# PA14_24970 Probable lipid kinase YegS-like in Pseudomonas aeruginosa

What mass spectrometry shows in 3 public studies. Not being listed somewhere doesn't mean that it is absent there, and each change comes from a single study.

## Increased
• 10 µM calprotectin vs untreated, in Pseudomonas aeruginosa PA14 cells grown in metal-replete chemically defined medium: 1.6× (n=5)

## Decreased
• nutrient-replete growth vs 48 h nitrogen starvation, in Pseudomonas aeruginosa UCBPP-PA14 cells in MOPS minimal medium: 7.7× (n=4)
• 3 h vs 1 h of growth, in Pseudomonas aeruginosa PA14 liquid cultures: 2.4× (n=4)